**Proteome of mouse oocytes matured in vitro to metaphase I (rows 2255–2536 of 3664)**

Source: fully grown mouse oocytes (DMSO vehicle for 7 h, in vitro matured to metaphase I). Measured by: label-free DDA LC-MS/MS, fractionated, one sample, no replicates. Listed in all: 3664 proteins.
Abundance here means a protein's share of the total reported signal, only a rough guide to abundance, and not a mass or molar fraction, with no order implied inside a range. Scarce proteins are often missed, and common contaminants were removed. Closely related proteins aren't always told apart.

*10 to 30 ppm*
gene name	accession	name
Aak1	Q3UHJ0	AP2-associated protein kinase 1
Aarsd1	Q3THG9	Alanyl-tRNA editing protein Aarsd1
Abcb6	Q9DC29	ATP-binding cassette sub-family B member 6
Abcc1	O35379	Multidrug resistance-associated protein 1
Abhd6	Q8R2Y0	Monoacylglycerol lipase ABHD6
Acad11	Q80XL6	Acyl-CoA dehydrogenase family member 11
Acadm	P45952	Medium-chain specific acyl-CoA dehydrogenase, mitochondrial
Actr10	Q9QZB7	Actin-related protein 10
Adck1	Q9D0L4	AarF domain-containing protein kinase 1
Alg10b	Q3UGP8	Dol-P-Glc:Glc(2)Man(9)GlcNAc(2)-PP-Dol alpha-1,2-glucosyltransferase
Ankle2	Q6P1H6	Ankyrin repeat and LEM domain-containing protein 2
Ankrd17	Q99NH0	Ankyrin repeat domain-containing protein 17
Anxa4	P97429	Annexin A4
Ap2a2	P17427	AP-2 complex subunit alpha-2
Arfgap3	Q9D8S3	ADP-ribosylation factor GTPase-activating protein 3
Arl6	O88848	ADP-ribosylation factor-like protein 6
Armc6	Q8BNU0	Armadillo repeat-containing protein 6
Arpc1a	Q9R0Q6	Actin-related protein 2/3 complex subunit 1A
Atg3	Q9CPX6	Ubiquitin-like-conjugating enzyme ATG3
Atg4b	Q8BGE6	Cysteine protease ATG4B
Atl2	Q6PA06	Atlastin-2
Atp11c	Q9QZW0	Phospholipid-transporting ATPase 11C
Atp13a1	Q9EPE9	Endoplasmic reticulum transmembrane helix translocase
Atp5me	Q06185	ATP synthase F(0) complex subunit e, mitochondrial
Atp5mg	Q9CPQ8	ATP synthase F(0) complex subunit g, mitochondrial
Atp8a1	P70704	Phospholipid-transporting ATPase IA
B3galnt1	Q920V1	UDP-GalNAc:beta-1,3-N-acetylgalactosaminyltransferase 1
Bet1	O35623	BET1 homolog
Birc6	O88738	Dual E2 ubiquitin-conjugating enzyme/E3 ubiquitin-protein ligase BIRC6
Camsap1	A2AHC3	Calmodulin-regulated spectrin-associated protein 1
Capn7	Q9R1S8	Calpain-7
Carmil1	Q6EDY6	F-actin-uncapping protein LRRC16A
Ccdc12	Q8R344	Coiled-coil domain-containing protein 12
Ccdc186	Q8C9S4	Coiled-coil domain-containing protein 186
Ccno	P0C242	Cyclin-O
Cdc42bpb	Q7TT50	Serine/threonine-protein kinase MRCK beta
Cdh1	P09803	Cadherin-1
Cep131	Q62036	Centrosomal protein of 131 kDa
Chm	Q9QXG2	Rab proteins geranylgeranyltransferase component A 1
Chmp7	Q8R1T1	Charged multivesicular body protein 7
Clip2	Q9Z0H8	CAP-Gly domain-containing linker protein 2
Clpx	Q9JHS4	ATP-dependent clpX-like chaperone, mitochondrial
Cog4	Q8R1U1	Conserved oligomeric Golgi complex subunit 4
Cog5	Q8C0L8	Conserved oligomeric Golgi complex subunit 5
Cog8	Q9JJA2	Conserved oligomeric Golgi complex subunit 8
Commd2	Q8BXC6	COMM domain-containing protein 2
Coprs	Q9CQ13	Coordinator of PRMT5 and differentiation stimulator
Coq6	Q8R1S0	Ubiquinone biosynthesis monooxygenase COQ6, mitochondrial
Cpne1	Q8C166	Copine-1
Crlf3	Q9Z2L7	Cytokine receptor-like factor 3
Csnk1e/Csnk1d	Q9JMK2	Casein kinase I isoform epsilon
Csnk1g3	Q8C4X2	Casein kinase I isoform gamma-3
Csnk2a2	O54833	Casein kinase II subunit alpha'
Cstf2	Q8BIQ5	Cleavage stimulation factor subunit 2
Cul5	Q9D5V5	Cullin-5
Cybc1	Q3TYS2	Cytochrome b-245 chaperone 1
Dap3	Q9ER88	Small ribosomal subunit protein mS29
Dcaf6	Q9DC22	DDB1- and CUL4-associated factor 6
Dcps	Q9DAR7	m7GpppX diphosphatase
Ddrgk1	Q80WW9	DDRGK domain-containing protein 1
Ddx42	Q810A7	ATP-dependent RNA helicase DDX42
Ddx46	Q569Z5	Probable ATP-dependent RNA helicase DDX46
Decr1	Q9CQ62	2,4-dienoyl-CoA reductase [(3E)-enoyl-CoA-producing], mitochondrial
Dhrs13	Q5SS80	Dehydrogenase/reductase SDR family member 13
Dhrs3	O88876	Short-chain dehydrogenase/reductase 3
Dnajc10	Q9DC23	DnaJ homolog subfamily C member 10
Drg1	P32233	Developmentally-regulated GTP-binding protein 1
E2f5	Q61502	Transcription factor E2F5
Egln1	Q91YE3	Egl nine homolog 1
Eif2ak4	Q9QZ05	eIF-2-alpha kinase GCN2
Elapor2	Q3UZV7	Endosome/lysosome-associated apoptosis and autophagy regulator family member 2
Elp1	Q7TT37	Elongator complex protein 1
Elp3	Q9CZX0	Elongator complex protein 3
Epb41l3	Q9WV92	Band 4.1-like protein 3
Ergic1	Q9DC16	Endoplasmic reticulum-Golgi intermediate compartment protein 1
Ergic2	Q9CR89	Endoplasmic reticulum-Golgi intermediate compartment protein 2
Exd2	Q8VEG4	Exonuclease 3'-5' domain-containing protein 2
Exoc4	O35382	Exocyst complex component 4
Exosc6	Q8BTW3	Exosome complex component MTR3
Exosc8	Q9D753	Exosome complex component RRP43
Fadd	Q61160	FAS-associated death domain protein
Faim	Q9WUD8	Fas apoptotic inhibitory molecule 1
Fam177a1	Q8BR63	Protein FAM177A1
Fam221a	Q8C790	Protein FAM221A
Fam91a1	Q3UVG3	Protein FAM91A1
Fastkd5	Q7TMV3	FAST kinase domain-containing protein 5, mitochondrial
Fbxo21	Q8VDH1	F-box only protein 21
Fbxo22	Q78JE5	F-box only protein 22
Fbxo3	Q9DC63	F-box only protein 3
Fcsk	Q7TMC8	L-fucose kinase
Fhit	O89106	Bis(5'-adenosyl)-triphosphatase
Fmo5	P97872	Flavin-containing monooxygenase 5
Fntb	Q8K2I1	Protein farnesyltransferase subunit beta
Fus	P56959	RNA-binding protein FUS
Fut11	Q8BHC9	GDP-fucose protein O-fucosyltransferase 4
Galnt12	Q8BGT9	Polypeptide N-acetylgalactosaminyltransferase 12
Gdap1	O88741	Ganglioside-induced differentiation-associated protein 1
Gfm2	Q8R2Q4	Ribosome-releasing factor 2, mitochondrial
Gipc1	Q9Z0G0	PDZ domain-containing protein GIPC1
Git1	Q68FF6	ARF GTPase-activating protein GIT1
Gmppa	Q922H4	Mannose-1-phosphate guanylyltransferase regulatory subunit alpha
Gosr1	O88630	Golgi SNAP receptor complex member 1
Gpat2	Q14DK4	Glycerol-3-phosphate acyltransferase 2, mitochondrial
Gtf2a1l	Q8R4I4	TFIIA-alpha and beta-like factor
Hal	P35492	Histidine ammonia-lyase
Hgh1	Q8C3I8	Protein HGH1 homolog
Hgs	Q99LI8	Hepatocyte growth factor-regulated tyrosine kinase substrate
Hint3	Q9CPS6	Adenosine 5'-monophosphoramidase HINT3
Hmgcl	P38060	Hydroxymethylglutaryl-CoA lyase, mitochondrial
Hook3	Q8BUK6	Protein Hook homolog 3
Hsd17b8	P50171	(3R)-3-hydroxyacyl-CoA dehydrogenase
Hsd3b1	P24815	3 beta-hydroxysteroid dehydrogenase/Delta 5-->4-isomerase type 1
Htt	P42859	Huntingtin
Hykk	Q5U5V2	Hydroxylysine kinase
Hypk	Q9CR41	Huntingtin-interacting protein K
Ik	Q9Z1M8	Protein Red
Ilf3	Q9Z1X4	Interleukin enhancer-binding factor 3
Ipcef1	Q5DU31	Interactor protein for cytohesin exchange factors 1
Ipo4	Q8VI75	Importin-4
Itga2	Q62469	Integrin alpha-2
Itgb5	O70309	Integrin beta-5
Itpk1	Q8BYN3	Inositol-tetrakisphosphate 1-kinase
Kif11	Q6P9P6	Kinesin-like protein KIF11
Klhl13	Q80TF4	Kelch-like protein 13
Klhl8	P59280	Kelch-like protein 8
Lamc2	Q61092	Laminin subunit gamma-2
Larp4	Q8BWW4	La-related protein 4
Lgalsl	Q8VED9	Galectin-related protein
Lig1	P37913	DNA ligase 1
Lrch4	Q921G6	Leucine-rich repeat and calponin homology domain-containing protein 4
Ltn1	Q6A009	E3 ubiquitin-protein ligase listerin
Magt1	Q9CQY5	Dolichyl-diphosphooligosaccharide--protein glycosyltransferase subunit MAGT1
Map1b	P14873	Microtubule-associated protein 1B
Marchf7	Q9WV66	E3 ubiquitin-protein ligase MARCHF7
Mcee	Q9D1I5	Methylmalonyl-CoA epimerase, mitochondrial
Mctp2	Q5RJH2	Multiple C2 and transmembrane domain-containing protein 2
Mcts1/Mcts2	Q9DB27	Malignant T-cell-amplified sequence 1
Med23	Q80YQ2	Mediator of RNA polymerase II transcription subunit 23
Mfn2	Q80U63	Mitofusin-2
Mgrn1	Q9D074	E3 ubiquitin-protein ligase MGRN1
Mien1	Q9CQ86	Migration and invasion enhancer 1
Mmut	P16332	Methylmalonyl-CoA mutase, mitochondrial
Mon2	Q80TL7	Protein MON2 homolog
Mospd1	Q8VEL0	Motile sperm domain-containing protein 1
Mospd2	Q9CWP6	Motile sperm domain-containing protein 2
Mrpl37	Q921S7	Large ribosomal subunit protein mL37
Mrrf	Q9D6S7	Ribosome-recycling factor, mitochondrial
Msh2	P43247	DNA mismatch repair protein Msh2
Mtarc2	Q922Q1	Mitochondrial amidoxime reducing component 2
Mtfr2	Q8VED8	Mitochondrial fission regulator 2
Mthfd2	P18155	Bifunctional methylenetetrahydrofolate dehydrogenase/cyclohydrolase, mitochondrial
Mtmr3	Q8K296	Phosphatidylinositol-3,5-bisphosphate 3-phosphatase MTMR3
Mvd	Q99JF5	Diphosphomevalonate decarboxylase
Mycbp2	Q7TPH6	E3 ubiquitin-protein ligase MYCBP2
Nagk	Q9QZ08	N-acetyl-D-glucosamine kinase
Napg	Q9CWZ7	Gamma-soluble NSF attachment protein
Nccrp1	G3X9C2	F-box only protein 50
Ndufaf3	Q9JKL4	NADH dehydrogenase [ubiquinone] 1 alpha subcomplex assembly factor 3
Ndufaf7	Q9CWG8	Protein arginine methyltransferase NDUFAF7, mitochondrial
Nelfb	Q8C4Y3	Negative elongation factor B
Nipsnap3b	Q9CQE1	Protein NipSnap homolog 3B
Nop56	Q9D6Z1	Nucleolar protein 56
Npr2	Q6VVW5	Atrial natriuretic peptide receptor 2
Ntmt1	Q8R2U4	N-terminal Xaa-Pro-Lys N-methyltransferase 1
Nup155	Q99P88	Nuclear pore complex protein Nup155
Nup160	Q9Z0W3	Nuclear pore complex protein Nup160
Nup214	Q80U93	Nuclear pore complex protein Nup214
Nup37	Q9CWU9	Nucleoporin Nup37
Nup54	Q8BTS4	Nuclear pore complex protein Nup54
Nxn	P97346	Nucleoredoxin
Orc5	Q9WUV0	Origin recognition complex subunit 5
Osbpl10	S4R1M9	Oxysterol-binding protein-related protein 10
Oxnad1	Q8VE38	Oxidoreductase NAD-binding domain-containing protein 1
P3h1	Q3V1T4	Prolyl 3-hydroxylase 1
Paat	Q9D2Q3	ATPase PAAT
Pabpn1	Q8CCS6	Polyadenylate-binding protein 2
Pan3	Q640Q5	PAN2-PAN3 deadenylation complex subunit Pan3
Pard3	Q99NH2	Partitioning defective 3 homolog
Pcyt1b	Q811Q9	Choline-phosphate cytidylyltransferase B
Pdcd2	P46718	Programmed cell death protein 2
Pde12	Q3TIU4	2',5'-phosphodiesterase 12
Pdlim7	Q3TJD7	PDZ and LIM domain protein 7
Pex13	Q9D0K1	Peroxisomal membrane protein PEX13
Pex19	Q8VCI5	Peroxisomal biogenesis factor 19
Pex26	Q8BGI5	Peroxisome assembly protein 26
Pfdn1	Q9CWM4	Prefoldin subunit 1
Pick1	Q62083	PRKCA-binding protein
Pih1d1	Q9CQJ2	PIH1 domain-containing protein 1
Pip4k2a	O70172	Phosphatidylinositol 5-phosphate 4-kinase type-2 alpha
Piwil1	Q9JMB7	Piwi-like protein 1
Plek	Q9JHK5	Pleckstrin
Pmpca	Q9DC61	Mitochondrial-processing peptidase subunit alpha
Pold2	O35654	DNA polymerase delta subunit 2
Poldip2	Q91VA6	Polymerase delta-interacting protein 2
Ppil1	Q9D0W5	Peptidyl-prolyl cis-trans isomerase-like 1
Ppp1r11	Q8K1L5	E3 ubiquitin-protein ligase PPP1R11
Ppp1r21	Q3TDD9	Protein phosphatase 1 regulatory subunit 21
Prkdc	P97313	DNA-dependent protein kinase catalytic subunit
Prr5l	A2AVJ5	Proline-rich protein 5-like
Psen1	P49769	Presenilin-1
Ptpn1	P35821	Tyrosine-protein phosphatase non-receptor type 1
Pts	Q9R1Z7	6-pyruvoyl tetrahydrobiopterin synthase
Pxmp2	P42925	Peroxisomal membrane protein 2
Rab32	Q9CZE3	Ras-related protein Rab-32
Rab33b	O35963	Ras-related protein Rab-33B
Rab35	Q6PHN9	Ras-related protein Rab-35
Ranbp9	P69566	Ran-binding protein 9
Rars2	Q3U186	Probable arginine--tRNA ligase, mitochondrial
Rbbp5	Q8BX09	Retinoblastoma-binding protein 5
Rbm39	Q8VH51	RNA-binding protein 39
Rfc3	Q8R323	Replication factor C subunit 3
Rfc5	Q9D0F6	Replication factor C subunit 5
Rnf25	Q9QZR0	E3 ubiquitin-protein ligase RNF25
Rock2	P70336	Rho-associated protein kinase 2
Rrbp1	Q99PL5	Ribosome-binding protein 1
Sacs	Q9JLC8	Sacsin
Sbf1	Q6ZPE2	Myotubularin-related protein 5
Sdf2	Q9DCT5	Stromal cell-derived factor 2
Sec16a	E9QAT4	Protein transport protein Sec16A
Sec22a	Q8BH47	Vesicle-trafficking protein SEC22a
Setd3	Q91WC0	Actin-histidine N-methyltransferase
Sf3b4	Q8QZY9	Splicing factor 3B subunit 4
Sh3glb1	Q9JK48	Endophilin-B1
Shroom2	A2ALU4	Protein Shroom2
Ska3	Q8C263	SKA complex subunit 3
Slc16a3	P57787	Monocarboxylate transporter 4
Slc25a20	Q9Z2Z6	Mitochondrial carnitine/acylcarnitine carrier protein
Slc27a1	Q60714	Long-chain fatty acid transport protein 1
Slc35b2	Q91ZN5	Adenosine 3'-phospho 5'-phosphosulfate transporter 1
Slc6a9	P28571	Sodium- and chloride-dependent glycine transporter 1
Smchd1	Q6P5D8	Structural maintenance of chromosomes flexible hinge domain-containing protein 1
Snap23	O09044	Synaptosomal-associated protein 23
Snrnp40	Q6PE01	U5 small nuclear ribonucleoprotein 40 kDa protein
Snrpb/Snrpn	P27048	Small nuclear ribonucleoprotein-associated protein B
Soat1	Q61263	Sterol O-acyltransferase 1
Stau1	Q9Z108	Double-stranded RNA-binding protein Staufen homolog 1
Strn3	Q9ERG2	Striatin-3
Stx18	Q8VDS8	Syntaxin-18
Stx4	P70452	Syntaxin-4
Supt6h	Q62383	Transcription elongation factor SPT6
Tbc1d14	Q8CGA2	TBC1 domain family member 14
Tdp1	Q8BJ37	Tyrosyl-DNA phosphodiesterase 1
Timmdc1	Q8BUY5	Complex I assembly factor TIMMDC1, mitochondrial
Tjp2	Q9Z0U1	Tight junction protein 2
Tktl2	Q9D4D4	Transketolase-like protein 2
Tm9sf1	Q9DBU0	Transmembrane 9 superfamily member 1
Tmpo	Q61029	Lamina-associated polypeptide 2, isoforms beta/delta/epsilon/gamma
Tomm22	Q9CPQ3	Mitochondrial import receptor subunit TOM22 homolog
Top2a	Q01320	DNA topoisomerase 2-alpha
Top3b	Q9Z321	DNA topoisomerase 3-beta-1
Tor2a	Q8R1J9	Torsin-2A
Tpr	F6ZDS4	Nucleoprotein TPR
Trim36	Q80WG7	E3 ubiquitin-protein ligase Trim36
Trmt11	Q9CWH5	tRNA (guanine(10)-N(2))-methyltransferase TRMT11
Trmt5	Q9D0C4	tRNA (guanine(37)-N(1))-methyltransferase
Tsc22d4	Q9EQN3	TSC22 domain family protein 4
Tsg101	Q61187	Tumor susceptibility gene 101 protein
Tspan15	F7BWT7	Tetraspanin-15
Ttc39c	Q8VE09	Tetratricopeptide repeat protein 39C
U2af1/U2af1l4	Q9D883	Splicing factor U2AF 35 kDa subunit
Ubac1	Q8VDI7	Ubiquitin-associated domain-containing protein 1
Ube4a	E9Q735	Ubiquitin conjugation factor E4 A
Ubxn7	Q6P5G6	UBX domain-containing protein 7
Ufl1	Q8CCJ3	E3 UFM1-protein ligase 1
Usp8	Q80U87	Ubiquitin carboxyl-terminal hydrolase 8
Vamp8	O70404	Vesicle-associated membrane protein 8
Vars1	Q9Z1Q9	Valine--tRNA ligase
Vars2	Q3U2A8	Valine--tRNA ligase, mitochondrial
Vps13a	Q5H8C4	Intermembrane lipid transfer protein VPS13A
Vps13c	Q8BX70	Intermembrane lipid transfer protein VPS13C
Vps45	P97390	Vacuolar protein sorting-associated protein 45
Vti1a	O89116	Vesicle transport through interaction with t-SNAREs homolog 1A
Wasf2	Q8BH43	Actin-binding protein WASF2
Washc4	Q3UMB9	WASH complex subunit 4
Wdhd1	P59328	WD repeat and HMG-box DNA-binding protein 1
Wdr26	Q8C6G8	WD repeat-containing protein 26
Wdtc1	Q80ZK9	WD and tetratricopeptide repeats protein 1
Wwox	Q91WL8	WW domain-containing oxidoreductase
Yars2	Q8BYL4	Tyrosine--tRNA ligase, mitochondrial
Zfyve19	Q9DAZ9	Abscission/NoCut checkpoint regulator
Znf598	Q80YR4	E3 ubiquitin-protein ligase ZNF598
Zpr1	Q62384	Zinc finger protein ZPR1